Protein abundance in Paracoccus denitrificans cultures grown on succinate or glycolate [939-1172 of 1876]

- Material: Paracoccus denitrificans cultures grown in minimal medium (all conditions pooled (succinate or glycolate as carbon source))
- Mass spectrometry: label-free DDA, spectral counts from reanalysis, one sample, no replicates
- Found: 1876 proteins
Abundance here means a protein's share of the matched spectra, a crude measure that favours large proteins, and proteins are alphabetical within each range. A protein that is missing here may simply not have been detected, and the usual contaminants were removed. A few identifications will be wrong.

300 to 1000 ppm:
- murD (UDP-N-acetylmuramoylalanine--D-glutamate ligase)
- Pden_0300 (Periplasmic binding protein)
- Pden_0403 (Luciferase-like monooxygenase)
- Pden_0523 (Rhodanese domain protein)
- Pden_0543 (dihydroneopterin aldolase)
- Pden_0723 (HlyC/CorC family transporter)
- Pden_0730 (ABC transporter related protein)
- Pden_0845 (ATPases involved in chromosome partitioning-like protein)
- Pden_0918 (Alpha/beta hydrolase fold protein)
- Pden_1251 (ABC transporter related protein)
- Pden_1396 (Glutamine amidotransferase class-I)
- Pden_1736 (Imelysin-like domain-containing protein)
- Pden_1809 (prephenate dehydratase)
- Pden_1942 (SH3-like domain-containing protein)
- Pden_2370 (Peptidase S16, lon domain protein)
- Pden_2556 (uroporphyrinogen-III C-methyltransferase)
- Pden_2707 (Leucyl aminopeptidase)
- queC (7-cyano-7-deazaguanine synthase)
- rppH (RNA pyrophosphohydrolase)
- rsmA (Ribosomal RNA small subunit methyltransferase A)
- trhO (tRNA uridine(34) hydroxylase)

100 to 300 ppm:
- bioD (ATP-dependent dethiobiotin synthetase BioD)
- ccmG (Thiol:disulfide interchange protein DsbE homolog)
- glnD (Bifunctional uridylyltransferase/uridylyl-removing enzyme)
- hemA (5-aminolevulinate synthase)
- ispH (4-hydroxy-3-methylbut-2-enyl diphosphate reductase)
- lipA (Lipoyl synthase)
- lpxA (Acyl-[acyl-carrier-protein]--UDP-N-acetylglucosamine O-acyltransferase)
- mnmE (tRNA modification GTPase MnmE)
- msrA (Peptide methionine sulfoxide reductase MsrA)
- mutL (DNA mismatch repair protein MutL)
- nrdR (Transcriptional repressor NrdR)
- nth (Endonuclease III)
- pcm (Protein-L-isoaspartate O-methyltransferase)
- Pden_0011 (dITP/XTP pyrophosphatase)
- Pden_0034 (ABC transporter related protein)
- Pden_0043 (HAD-superfamily hydrolase, subfamily IA, variant 3)
- Pden_0052 (Amino acid/amide ABC transporter substrate-binding protein, HAAT family)
- Pden_0167 (Gentisate 1,2-dioxygenase)
- Pden_0191 (Glyoxalase/bleomycin resistance protein/dioxygenase)
- Pden_0243 (Succinate semialdehyde dehydrogenase)
- Pden_0308 (Uncharacterized protein UPF0065)
- Pden_0323 (Biotin carboxyl carrier protein / biotin carboxylase)
- Pden_0325 (HutD family protein)
- Pden_0438 (Type-4 uracil-DNA glycosylase)
- Pden_0470 (Transcriptional regulator, GntR family)
- Pden_0510 (Putative pre-16S rRNA nuclease)
- Pden_0515 (Sarcosine oxidase, alpha subunit family)
- Pden_0516 (Sarcosine oxidase, gamma subunit)
- Pden_0537 (Peptidoglycan-binding domain 1 protein)
- Pden_0539 (Signal transduction histidine kinase regulating citrate/malate metabolism)
- Pden_0567 (Succinate dehydrogenase cytochrome b556 subunit)
- Pden_0577 (Excalibur calcium-binding domain-containing protein)
- Pden_0585 (Peptidoglycan glycosyltransferase)
- Pden_0608 (Extracellular solute-binding protein, family 5)
- Pden_0624 (Ribosomal RNA small subunit methyltransferase E)
- Pden_0731 (Glycine cleavage T protein (Aminomethyl transferase))
- Pden_0792 (ATP12 ATPase)
- Pden_0796 (L-aspartate ABC transporter ATP-binding protein / L-glutamine ABC transporter ATP-binding protein / L-glutamate ABC transporter ATP-binding protein / L-asparagine ABC transporter ATP-binding protein)
- Pden_0854 (MORN repeat-containing protein)
- Pden_0881 (Putative phosphohistidine phosphatase, SixA)
- Pden_0883 (Metallopeptidase family protein)
- Pden_0911 (Penicillin amidase, Cysteine peptidase, MEROPS family C59)
- Pden_0940 (Transcriptional regulator, LysR family)
- Pden_0943 (Bifunctional protein PutA)
- Pden_0960 (Polyhydroxyalkonate synthesis repressor, PhaR)
- Pden_1060 (Glyceraldehyde-3-phosphate dehydrogenase, type I)
- Pden_1108 (3-methylmercaptopropionyl-CoA ligase)
- Pden_1168 (Periplasmic binding protein)
- Pden_1232 (HI0933 family protein)
- Pden_1246 (DUF1190 domain-containing protein)
- Pden_1255 (Short-chain dehydrogenase/reductase SDR)
- Pden_1290 (Orn/DAP/Arg decarboxylase 2)
- Pden_1292 (AMP-dependent synthetase and ligase)
- Pden_1397 (L-glutamine synthetase)
- Pden_1405 (Biopolymer transporter ExbB)
- Pden_1408 (prephenate dehydrogenase)
- Pden_1526 (Helicase domain protein)
- Pden_1528 (GmrSD restriction endonucleases N-terminal domain-containing protein)
- Pden_1557 (Riboflavin synthase)
- Pden_1666 (L-lysine 2,3-aminomutase)
- Pden_1672 (5-deoxyglucuronate isomerase)
- Pden_1679 (Xylose isomerase domain protein TIM barrel)
- Pden_1750 (Transferase hexapeptide repeat containing protein)
- Pden_1754 (Short-chain dehydrogenase/reductase SDR)
- Pden_1755 (16S rRNA m(2)G 1207 methyltransferase)
- Pden_1762 (DNA polymerase III subunit alpha)
- Pden_1767 (Ferritin, Dps family protein)
- Pden_1781 (Efflux pump membrane transporter)
- Pden_1803 (Glycosyl transferase, group 1)
- Pden_1804 (ABC transporter related protein)
- Pden_1817 (N-acetylmuramoyl-L-alanine amidase)
- Pden_1834 (Glutathione S-transferase, C-terminal domain)
- Pden_1856 (Histidine triad (HIT) protein)
- Pden_1874 (Heat shock protein DnaJ domain protein)
- Pden_1881 (Cell division protein ZapA)
- Pden_1894 (Outer membrane protein assembly factor BamE domain-containing protein)
- Pden_1897 (Betaine aldehyde dehydrogenase)
- Pden_1901 (ABC transporter related protein)
- Pden_1923 (ATP phosphoribosyltransferase)
- Pden_1948 (Glycosyl transferase family 2)
- Pden_1988 (Dihydrofolate synthase/folylpolyglutamate synthase)
- Pden_2000 (YCII-related protein)
- Pden_2001 (EVE domain-containing protein)
- Pden_2005 (AMP-dependent synthetase and ligase)
- Pden_2015 (1-acyl-sn-glycerol-3-phosphate acyltransferase)
- Pden_2047 (Arginase)
- Pden_2061 (DNA (cytosine-5-)-methyltransferase)
- Pden_2100 (GSCFA domain-containing protein)
- Pden_2101 (Methyltransferase)
- Pden_2122 (dTDP-4-dehydrorhamnose 3,5-epimerase)
- Pden_2129 (GNAT family N-acetyltransferase)
- Pden_2145 (DNA polymerase III, delta prime subunit)
- Pden_2146 (Hydrolase, TatD family)
- Pden_2172 (Peptidase M48, Ste24p)
- Pden_2175 (Putative NAD(P)H nitroreductase)
- Pden_2192 (Glycosyl transferase, group 1)
- Pden_2207 (Sulfate adenylyltransferase)
- Pden_2211 (Purine nucleoside phosphorylase)
- Pden_2214 (Accessory factor UbiK family protein)
- Pden_2240 (Lipoprotein)
- Pden_2271 (Arsenate reductase)
- Pden_2289 (Glutathione S-transferase, N-terminal domain)
- Pden_2311 (Short-chain dehydrogenase/reductase SDR)
- Pden_2378 (Putative RNA methylase)
- Pden_2383 (Isochorismatase)
- Pden_2431 (LAO/AO transport system ATPase)
- Pden_2469 (Carbohydrate ABC transporter ATP-binding protein, CUT1 family)
- Pden_2507 (Peptidase M23B)
- Pden_2515 (AMP nucleosidase)
- Pden_2527 (Cob(II)yrinic acid a,c-diamide reductase)
- Pden_2533 (Precorrin-3B synthase)
- Pden_2535 (Precorrin-2 C20-methyltransferase)
- Pden_2536 (Precorrin-3 methyltransferase)
- Pden_2542 (Precorrin-6A synthase [deacetylating])
- Pden_2547 (Short-chain dehydrogenase/reductase SDR)
- Pden_2569 (ABC transporter related protein)
- Pden_2584 (SAM-dependent methyltransferase)
- Pden_2586 (Glutaredoxin)
- Pden_2601 (Transcriptional regulator, MarR family)
- Pden_2607 (Lipopolysaccharide export system protein LptC)
- Pden_2617 (Iron-containing alcohol dehydrogenase)
- Pden_2619 (Transcriptional regulator, DeoR family)
- Pden_2654 (Efflux transporter, RND family, MFP subunit)
- Pden_2656 (DNA helicase RecQ)
- Pden_2660 (Phytase-like domain-containing protein)
- Pden_2663 (Acetyl-CoA acetyltransferase)
- Pden_2665 (Molybdenum ABC transporter, periplasmic molybdate-binding protein)
- Pden_2675 (Secretion protein HlyD family protein)
- Pden_2684 (DUF2853 family protein)
- Pden_2685 (Short chain enoyl-CoA hydratase / Enoyl-CoA hydratase)
- Pden_2691 (ABC-type transport auxiliary lipoprotein component domain-containing protein)
- Pden_2745 (Multiple monosaccharide-binding protein)
- Pden_2757 (Glycosyl transferase, family 25)
- Pden_2758 (Uncharacterized protein)
- Pden_2767 (DNA-directed DNA polymerase)
- Pden_2773 (Glycosyl transferase, group 1)
- Pden_2796 (Nucleotidyl transferase)
- Pden_2800 (Phosphodiester glycosidase domain-containing protein)
- Pden_2804 (Dual-specificity RNA pseudouridine synthase RluA)
- Pden_2838 (DUF306 domain-containing protein)
- Pden_2850 (Nucleotide-binding protein Pden_2850)
- Pden_2864 (Thioesterase superfamily protein)
- Pden_2866 (Transcriptional regulator, MerR family)
- Pden_2922 (Transcriptional regulator, GntR family)
- Pden_2983 (Pseudoazurin)
- Pden_3005 (Copper-binding protein)
- Pden_3215 (4-carboxymuconolactone decarboxylase)
- Pden_3293 (Transcriptional regulator, LysR family)
- Pden_3437 (Fumarylacetoacetate (FAA) hydrolase)
- Pden_3572 (Short-chain dehydrogenase/reductase SDR)
- Pden_3587 (Outer membrane protein beta-barrel domain-containing protein)
- Pden_3633 (Isovaleryl-CoA dehydrogenase, mitochondrial)
- Pden_3664 (L-threonine aldolase)
- Pden_3677 (Transcriptional regulator, GntR family)
- Pden_3695 (GCN5-related N-acetyltransferase)
- Pden_3706 (Amino acid ABC transporter ATP-binding protein, PAAT family)
- Pden_3794 (Cupin type-2 domain-containing protein)
- Pden_3797 (Transcriptional regulator, RpiR family)
- Pden_3826 (RNA methyltransferase, TrmH family, group 3)
- Pden_3856 (Substrate-binding region of ABC-type glycine betaine transport system)
- Pden_3873 (Crotonyl-CoA reductase)
- Pden_3930 (Amino acid/amide ABC transporter ATP-binding protein 2, HAAT family)
- Pden_3937 (Transferase hexapeptide protein)
- Pden_3943 (Pyrimidine 5'-nucleotidase)
- Pden_3944 (Transcriptional regulator, GntR family)
- Pden_3952 (Homocysteine S-methyltransferase)
- Pden_3989 (Ppx/GppA phosphatase)
- Pden_3995 (Isoprenyl transferase)
- Pden_3998 (Zinc metalloprotease)
- Pden_4003 (3-hydroxyisobutyrate dehydrogenase)
- Pden_4047 (NAD(P) transhydrogenase subunit beta)
- Pden_4081 (NifU-related protein involved in Fe-S cluster formation)
- Pden_4104 (L-carnitine dehydratase/bile acid-inducible protein F)
- Pden_4126 (Trk system potassium uptake protein TrkA)
- Pden_4174 (Transcriptional regulator, DeoR family)
- Pden_4280 (Transcriptional regulator, IclR family)
- Pden_4313 (GCN5-related N-acetyltransferase)
- Pden_4327 (Phosphate ABC transporter ATP-binding protein, PhoT family)
- Pden_4330 (Phosphate ABC transporter substrate-binding protein, PhoT family)
- Pden_4380 (Putative transcriptional regulator, GntR family)
- Pden_4433 (Transcriptional regulator, IclR family)
- Pden_4434 (Probable branched-chain-amino-acid aminotransferase)
- Pden_4435 (Aminodeoxychorismate synthase, subunit I)
- Pden_4456 (MOSC domain containing protein)
- Pden_4500 (ADP/GDP-polyphosphate phosphotransferase)
- Pden_4604 (Transcriptional regulator, IclR family)
- Pden_4654 (Class B acid phosphatase)
- Pden_4708 (Glyoxalase/bleomycin resistance protein/dioxygenase)
- Pden_4724 (GreA/GreB family elongation factor)
- Pden_4802 (Transcriptional regulator, TetR family)
- Pden_4846 (Periplasmic binding protein/LacI transcriptional regulator)
- Pden_4868 (Transcriptional regulator, GntR family)
- Pden_4932 (Short-chain dehydrogenase/reductase SDR)
- Pden_4940 (Histidine utilization repressor)
- Pden_4948 (DUF2125 domain-containing protein)
- Pden_5025 (Glycerol-3-phosphate cytidylyltransferase)
- Pden_5035 (Cobyrinic acid a,c-diamide synthase)
- Pden_5098 (Amino acid/amide ABC transporter ATP-binding protein 1, HAAT family)
- pdxA (4-hydroxythreonine-4-phosphate dehydrogenase)
- pgl (6-phosphogluconolactonase)
- pxpA (5-oxoprolinase subunit A)
- queF (NADPH-dependent 7-cyano-7-deazaguanine reductase)
- radA (DNA repair protein RadA)
- rbfA (Ribosome-binding factor A)
- rimM (Ribosome maturation factor RimM)
- rimO (Ribosomal protein uS12 methylthiotransferase RimO)
- rimP (Ribosome maturation factor RimP)
- rlmE (Ribosomal RNA large subunit methyltransferase E)
- rnr (Ribonuclease R)
- rpmG (Large ribosomal subunit protein bL33)
- tolQ (Tol-Pal system protein TolQ)
- uxuA (Mannonate dehydratase)
- xerC (Tyrosine recombinase XerC)